# Felis catus Golgi apparatus protein 1 (GLG1)

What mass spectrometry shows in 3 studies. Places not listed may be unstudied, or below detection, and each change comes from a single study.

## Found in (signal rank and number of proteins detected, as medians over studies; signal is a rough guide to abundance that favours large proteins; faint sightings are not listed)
• renal cortex | #750 of 2600 (1 study)
• renal medulla | #920 of 2400 (1 study)
• connective tissue | #990 of 1800 (1 study)
• oocytes | #1800 of 3200 (1 study)